== prpC (2-methylcitrate synthase) in Escherichia coli ==

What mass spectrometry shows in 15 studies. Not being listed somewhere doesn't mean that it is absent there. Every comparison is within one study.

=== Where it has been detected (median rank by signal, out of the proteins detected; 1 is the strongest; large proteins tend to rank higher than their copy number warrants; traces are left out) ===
• biofilm; no. 540 of 2100 (2 studies, 84 to 1000)
• adhered cells; no. 560 of 1000 (1 study)

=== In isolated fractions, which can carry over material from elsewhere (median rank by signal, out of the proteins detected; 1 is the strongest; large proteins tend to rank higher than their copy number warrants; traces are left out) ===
• cultured cells, soluble high molecular weight fraction; no. 240 of 1800 (1 study)
• cultured cells, membranes; no. 280 of 1300 (1 study)

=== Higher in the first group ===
• biofilms of Escherichia coli strain Ec223; TMN vs water control: 1.8x (n=4)
• uropathogenic Escherichia coli CFT073 cells grown in MOPS glucose minimal medium; fur ryhB double deletion vs wild type, anaerobic growth: 55x (n=3)
• Escherichia coli K-12 MG1655 cultures; lon E240K suppressor vs rnpA49 parent, both at 30 C: 2.4x (n=2)
• Escherichia coli K-12 MG1655 cultures; lon E240K suppressor vs rnpA49 parent, both at 40 C: 2.7x (n=2)
• Escherichia coli K-12 MG1655 cultures; 5x rnpA49 amplification vs rnpA49 parent, both at 30 C: 4.4x (n=2)
• Escherichia coli K-12 MG1655 cultures; 5x rnpA49 amplification vs rnpA49 parent, both at 40 C: 5x (n=2)
• engineered formatotrophic Escherichia coli K4 strains carrying the mevalonate pathway plasmid; K4M* strain vs K4e parental strain, during mevalonate production: 36x (n=4)
• engineered formatotrophic Escherichia coli K4 strains carrying the mevalonate pathway plasmid; evolved K4Me2 vs K4e parental strain, during mevalonate production: 10x (n=4)
• Escherichia coli BW25113 cells grown in Mueller Hinton broth, exponential phase; tolC ybjP double deletion vs wild type, exponential phase: 2x (n=3)

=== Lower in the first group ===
• Escherichia coli W3110 Δrha cells carrying a rhamnose-inducible expression vector, grown in LB; periplasmic hGH production (DsbA signal peptide) vs empty vector: quantified only in empty vector (n=3)
• Escherichia coli W3110 Δrha cells carrying a rhamnose-inducible expression vector, grown in LB; periplasmic hGH production (Hbp signal peptide) vs empty vector: 7.4x (n=3)
• Escherichia coli W3110 Δrha cells carrying a rhamnose-inducible expression vector, grown in LB; periplasmic hGH production (OmpA signal peptide) vs empty vector: 7.9x (n=3)
• Escherichia coli K-12 MG1655 cells grown in MOPS glucose minimal medium; fur deletion vs wild type, anaerobic growth: 58x (n=3)
• Escherichia coli K-12 MG1655 cells grown in MOPS glucose minimal medium; aerobic vs anaerobic growth, wild type: 2.4x (n=3)
• Escherichia coli K-12 cells growing in LB; 90 min outgrowth vs stationary phase (0 min): 2.6x (n=2)
• Escherichia coli K-12 cultures grown in LB; carbon starvation (4 h in M9 salts without carbon) vs exponential growth in LB: 7x (n=2)
• Escherichia coli BLR(DE3) cells grown in Luria Bertani broth; stationary phase (22 h) vs exponential phase (3 h): 14x (n=5)
• engineered E. coli strain MX203 cultures; 0.05 mM IPTG vs no IPTG, phaB plasmid: quantified only in phaB uninduced (n=3)
• engineered E. coli strain MX203 cultures; 0.5 mM IPTG vs no IPTG, phaB plasmid: quantified only in phaB uninduced (n=3)

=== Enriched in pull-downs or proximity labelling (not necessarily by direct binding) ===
• photoaffinity probe streptavidin pull-downs from Escherichia coli K-12 lysate; phosphohistidine analog probe pull-down vs methyl control probe pull-down: 5.8x (n=3)